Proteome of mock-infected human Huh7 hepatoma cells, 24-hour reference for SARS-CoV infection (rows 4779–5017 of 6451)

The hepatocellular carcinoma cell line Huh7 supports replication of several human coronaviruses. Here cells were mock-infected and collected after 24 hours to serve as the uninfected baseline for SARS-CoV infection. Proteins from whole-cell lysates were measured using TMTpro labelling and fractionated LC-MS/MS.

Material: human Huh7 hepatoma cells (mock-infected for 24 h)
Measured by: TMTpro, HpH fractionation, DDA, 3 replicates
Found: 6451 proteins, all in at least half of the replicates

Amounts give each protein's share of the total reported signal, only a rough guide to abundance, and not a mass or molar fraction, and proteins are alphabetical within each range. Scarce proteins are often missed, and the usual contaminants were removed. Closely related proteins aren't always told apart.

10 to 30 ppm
Mitochondrial potassium channel ATP-binding subunit (ABCB8)
Monoacylglycerol lipase ABHD6 (ABHD6)
Abl interactor 2 (ABI2)
Activin receptor type-1B (ACVR1B)
Acylphosphatase-2 (ACYP2)
Adenylate cyclase type 9 (ADCY9)
ATPase family gene 2 protein homolog B (AFG2B)
Aldo-keto reductase family 1 member B10 (AKR1B10)
Proline-rich AKT1 substrate 1 (AKT1S1)
Dol-P-Man:Man(7)GlcNAc(2)-PP-Dol alpha-1,6-mannosyltransferase (ALG12)
Alsin (ALS2)
DCC-interacting protein 13-alpha (APPL1)
ARL14 effector protein (ARL14EP)
Arylsulfatase A (ARSA)
Arf-GAP with SH3 domain, ANK repeat and PH domain-containing protein 3 (ASAP3)
Cyclic AMP-dependent transcription factor ATF-1 (ATF1)
Autophagy-related protein 101 (ATG101)
All-trans retinoic acid-induced differentiation factor (ATRAID)
BPTF-associated chromatin complex component 1 (BACC1)
BAG family molecular chaperone regulator 5 (BAG5)
Bridging integrator 3 (BIN3)
Baculoviral IAP repeat-containing protein 2 (BIRC2)
Biogenesis of lysosome-related organelles complex 1 subunit 4 (BLOC1S4)
UPF0235 protein C15orf40 (C15orf40)
UPF0461 protein C5orf24 (C5orf24)
Carbonic anhydrase 12 (CA12)
Carnosine N-methyltransferase (CARNMT1)
Caspase-3 (CASP3)
Coiled-coil and C2 domain-containing protein 1B (CC2D1B)
Coiled-coil domain-containing protein 175 (CCDC175)
Coiled-coil domain-containing protein 90B, mitochondrial (CCDC90B)
Coiled-coil domain-containing protein 97 (CCDC97)
Cyclin-H (CCNH)
Leukocyte surface antigen CD47 (CD47)
Serine/threonine-protein kinase MRCK alpha (CDC42BPA)
Cell division control protein 45 homolog (CDC45)
Sororin (CDCA5)
Chromodomain Y-like protein (CDYL)
Centrosomal protein of 192 kDa (CEP192)
Centrosomal protein of 85 kDa (CEP85)
Centrin-3 (CETN3)
Calsyntenin-1 (CLSTN1)
Citramalyl-CoA lyase, mitochondrial (CLYBL)
Contactin-associated protein 1 (CNTNAP1)
COMM domain-containing protein 9 (COMMD9)
Copine-2 (CPNE2)
Cytokine receptor-like factor 1 (CRLF1)
Cathepsin L2 (CTSV)
Cullin-7 (CUL7)
24-hydroxycholesterol 7-alpha-hydroxylase (CYP39A1)
Death-associated protein kinase 1 (DAPK1)
Death domain-associated protein 6 (DAXX)
mRNA-decapping enzyme 1A (DCP1A)
Microprocessor complex subunit DGCR8 (DGCR8)
Divergent protein kinase domain 2A (DIPK2A)
Dimethylglycine dehydrogenase, mitochondrial (DMGDH)
Dematin (DMTN)
DnaJ homolog subfamily C member 25 (DNAJC25)
Dual specificity tyrosine-phosphorylation-regulated kinase 1A (DYRK1A)
Engulfment and cell motility protein 1 (ELMO1)
Echinoderm microtubule-associated protein-like 3 (EML3)
Ectonucleoside triphosphate diphosphohydrolase 6 (ENTPD6)
Enhancer of polycomb homolog 1 (EPC1)
Epithelial splicing regulatory protein 2 (ESRP2)
Fatty acid desaturase 3 (FADS3)
Protein FAM234A (FAM234A)
Protein FAM83G (FAM83G)
Protein FAM8A1 (FAM8A1)
FHF complex subunit HOOK interacting protein 2A (FHIP2A)
Acyl-coenzyme A diphosphatase FITM2 (FITM2)
Focadhesin (FOCAD)
Protein FRA10AC1 (FRA10AC1)
Formimidoyltransferase-cyclodeaminase (FTCD)
UAP56-interacting factor (FYTTD1)
Gamma-aminobutyric acid receptor-associated protein-like 1 (GABARAPL1)
GA-binding protein subunit beta-1 (GABPB1)
GTP cyclohydrolase 1 (GCH1)
Beta-1,3-galactosyl-O-glycosyl-glycoprotein beta-1,6-N-acetylglucosaminyltransferase 3 (GCNT3)
Ganglioside-induced differentiation-associated protein 1 (GDAP1)
Glucosamine 6-phosphate N-acetyltransferase (GNPNAT1)
N-acetylglucosamine-1-phosphotransferase subunits alpha/beta (GNPTAB)
G patch domain-containing protein 8 (GPATCH8)
Glutathione peroxidase 1 (GPX1)
Gasdermin-E (GSDME)
Glutathione S-transferase A1 (GSTA1)
Glycogen [starch] synthase, liver (GYS2)
Histone H2B type 1-H (H2BC9)
HAUS augmin-like complex subunit 4 (HAUS4)
Hepatitis A virus cellular receptor 1 (HAVCR1)
Probable E3 ubiquitin-protein ligase HERC4 (HERC4)
HLA class I histocompatibility antigen, A alpha chain (HLA-A)
High mobility group nucleosome-binding domain-containing protein 4 (HMGN4)
Heat shock factor protein 1 (HSF1)
Isoamyl acetate-hydrolyzing esterase 1 homolog (IAH1)
Protein-S-isoprenylcysteine O-methyltransferase (ICMT)
Inner centromere protein (INCENP)
Importin-8 (IPO8)
Insulin receptor substrate 1 (IRS1)
Cysteine-rich protein 2-binding protein (KAT14)
BTB/POZ domain-containing protein KCTD5 (KCTD5)
Lysine-specific demethylase 4B (KDM4B)
Lysine-specific demethylase 5B (KDM5B)
Laminin subunit alpha-4 (LAMA4)
Ragulator complex protein LAMTOR5 (LAMTOR5)
Leukocyte receptor cluster member 8 (LENG8)
Legumain (LGMN)
Protein lin-54 homolog (LIN54)
Lon protease homolog 2, peroxisomal (LONP2)
Leucine-rich repeat-containing protein 20 (LRRC20)
LysM and putative peptidoglycan-binding domain-containing protein 3 (LYSMD3)
Leucine zipper putative tumor suppressor 2 (LZTS2)
Alpha-mannosidase 2x (MAN2A2)
Mitogen-activated protein kinase kinase kinase kinase 5 (MAP4K5)
MAP7 domain-containing protein 1 (MAP7D1)
Mitogen-activated protein kinase 8 (MAPK8)
Mitogen-activated protein kinase 9 (MAPK9)
Membrane-bound acylglycerophosphatidylinositol O-acyltransferase MBOAT7 (MBOAT7)
Microspherule protein 1 (MCRS1)
Mediator of RNA polymerase II transcription subunit 8 (MED8)
Mesoderm-specific transcript homolog protein (MEST)
MICAL-like protein 2 (MICALL2)
Mitochondrial dynamics protein MIEF1 (MIEF1)
Small ribosomal subunit protein bS18m (MRPS18C)
Mitochondrial ubiquitin ligase activator of NFKB 1 (MUL1)
Alpha-N-acetylgalactosaminidase (NAGA)
Nuclear prelamin A recognition factor (NARF)
N-acetylaspartate synthetase (NAT8L)
NFATC2-interacting protein (NFATC2IP)
NF-X1-type zinc finger protein NFXL1 (NFXL1)
NK-tumor recognition protein (NKTR)
Nucleoside diphosphate kinase 3 (NME3)
Nicotinamide N-methyltransferase (NNMT)
RNA-binding protein Nova-1 (NOVA1)
Nucleoplasmin-3 (NPM3)
Ribosyldihydronicotinamide dehydrogenase [quinone] (NQO2)
Non-structural maintenance of chromosomes element 3 homolog (NSMCE3)
Neurotensin/neuromedin N (NTS)
OTU domain-containing protein 4 (OTUD4)
Inactive ubiquitin thioesterase OTULINL (OTULINL)
P2X purinoceptor 4 (P2RX4)
PAN2-PAN3 deadenylation complex catalytic subunit PAN2 (PAN2)
Protein mono-ADP-ribosyltransferase PARP12 (PARP12)
Protein mono-ADP-ribosyltransferase PARP16 (PARP16)
Programmed cell death protein 7 (PDCD7)
High affinity cAMP-specific and IBMX-insensitive 3',5'-cyclic phosphodiesterase 8A (PDE8A)
p53 and DNA damage-regulated protein 1 (PDRG1)
Geranylgeranyl transferase type-1 subunit beta (PGGT1B)
E3 SUMO-protein ligase PIAS4 (PIAS4)
GPI ethanolamine phosphate transferase 2, catalytic subunit (PIGG)
Phosphatidylinositol 3-kinase catalytic subunit type 3 (PIK3C3)
Pyruvate kinase PKLR (PKLR)
Pleckstrin homology domain-containing family A member 2 (PLEKHA2)
Probable thioesterase PNKD (PNKD)
Calcium-independent phospholipase A2-gamma (PNPLA8)
DNA-directed RNA polymerase II subunit RPB4 (POLR2D)
DNA-directed RNA polymerase II subunit RPB11-a (POLR2J)
DNA-directed RNA polymerases I, II, and III subunit RPABC5 (POLR2L)
Ribonuclease P protein subunit p29 (POP4)
POTE ankyrin domain family member I (POTEI)
Phostensin (PPP1R18)
Neurabin-2 (PPP1R9B)
Serine/threonine-protein phosphatase 2A 55 kDa regulatory subunit B delta isoform (PPP2R2D)
Phosphatidylserine synthase 2 (PTDSS2)
N-acetyltaurine hydrolase (PTER)
Queuine tRNA-ribosyltransferase accessory subunit 2 (QTRT2)
Ras-related protein Rab-4B (RAB4B)
Ran-binding protein 6 (RANBP6)
Ras-associated and pleckstrin homology domains-containing protein 1 (RAPH1)
RNA-binding motif, single-stranded-interacting protein 1 (RBMS1)
RNA binding motif protein, X-linked-like-1 (RBMXL1)
Retinol-binding protein 1 (RBP1)
Rabenosyn-5 (RBSN)
Proto-oncogene c-Rel (REL)
Rho-related GTP-binding protein RhoF (RHOF)
E3 ubiquitin-protein ligase RNF123 (RNF123)
RNA-binding region-containing protein 3 (RNPC3)
Ribonuclease P protein subunit p38 (RPP38)
RUN and FYVE domain-containing protein 2 (RUFY2)
Protein RUFY3 (RUFY3)
Retinoic acid receptor RXR-beta (RXRB)
Histone deacetylase complex subunit SAP130 (SAP130)
Probable helicase senataxin (SETX)
Sideroflexin-2 (SFXN2)
Paired amphipathic helix protein Sin3b (SIN3B)
NAD-dependent protein deacetylase sirtuin-2 (SIRT2)
Na(+)/citrate cotransporter (SLC13A5)
Electrogenic aspartate/glutamate antiporter SLC25A12, mitochondrial (SLC25A12)
Peroxisomal membrane protein PMP34 (SLC25A17)
Mitochondrial adenyl nucleotide antiporter SLC25A25 (SLC25A25)
Long-chain fatty acid transport protein 3 (SLC27A3)
UDP-galactose translocator (SLC35A2)
Solute carrier family 35 member F6 (SLC35F6)
Large neutral amino acids transporter small subunit 3 (SLC43A1)
Choline transporter-like protein 1 (SLC44A1)
Sodium- and chloride-dependent taurine transporter (SLC6A6)
Sodium/hydrogen exchanger 1 (SLC9A1)
N-lysine methyltransferase SMYD2 (SMYD2)
Ankyrin repeat domain-containing protein SOWAHC (SOWAHC)
Spatacsin (SPG11)
Sterol regulatory element-binding protein 1 (SREBF1)
Serine/threonine-protein kinase 3 (STK3)
Serine/threonine-protein kinase 38-like (STK38L)
Sin3 histone deacetylase corepressor complex component SDS3 (SUDS3)
Formylglycine-generating enzyme (SUMF1)
Nesprin-2 (SYNE2)
Transcription initiation factor TFIID subunit 2 (TAF2)
Tubulin-specific chaperone C (TBCC)
Tissue factor pathway inhibitor (TFPI)
TGF-beta receptor type-1 (TGFBR1)
THAP domain-containing protein 11 (THAP11)
Transmembrane protein 132A (TMEM132A)
Transmembrane protein 179B (TMEM179B)
Transmembrane protein 208 (TMEM208)
Cellular tumor antigen p53 (TP53)
Tumor protein p63-regulated gene 1-like protein (TPRG1L)
Translocating chain-associated membrane protein 2 (TRAM2)
Trafficking protein particle complex subunit 2-like protein (TRAPPC2L)
Trafficking protein particle complex subunit 4 (TRAPPC4)
Tripartite motif-containing protein 2 (TRIM2)
Tetratricopeptide repeat protein 5 (TTC5)
Terminal uridylyltransferase 4 (TUT4)
Terminal uridylyltransferase 7 (TUT7)
Ubiquitin-conjugating enzyme E2 A (UBE2A)
E3 ubiquitin-protein ligase UBR1 (UBR1)
UBX domain-containing protein 6 (UBXN6)
Uridine phosphorylase 1 (UPP1)
Vacuolar protein sorting-associated protein 37A (VPS37A)
Vacuolar protein sorting-associated protein 4A (VPS4A)
Vacuolar protein sorting-associated protein 54 (VPS54)
WASH complex subunit 2A (WASHC2A)
WD repeat-containing protein 62 (WDR62)
WD repeat domain-containing protein 83 (WDR83)
NEDD4-like E3 ubiquitin-protein ligase WWP1 (WWP1)
Protein YIPF4 (YIPF4)
Threonylcarbamoyl-AMP synthase (YRDC)
E3 ubiquitin-protein ligase ZFP91 (ZFP91)
Zinc finger X-chromosomal protein (ZFX)
Zinc finger protein 143 (ZNF143)
Zinc finger protein 24 (ZNF24)